# A8K3A8 – cDNA FLJ75085, highly similar to Homo sapiens glutaminyl-tRNA synthetase (QARS), mRNA in Homo sapiens

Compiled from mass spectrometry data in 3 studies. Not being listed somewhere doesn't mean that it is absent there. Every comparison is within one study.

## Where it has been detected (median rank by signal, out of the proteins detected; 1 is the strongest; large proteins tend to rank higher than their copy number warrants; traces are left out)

• coronary artery smooth muscle cells	no. 550 of 4000 (1 study)
• liver microtissues	no. 430 of 1300 (1 study)
• hTERT-BJ-5ta fibroblasts	no. 650 of 2300 (1 study)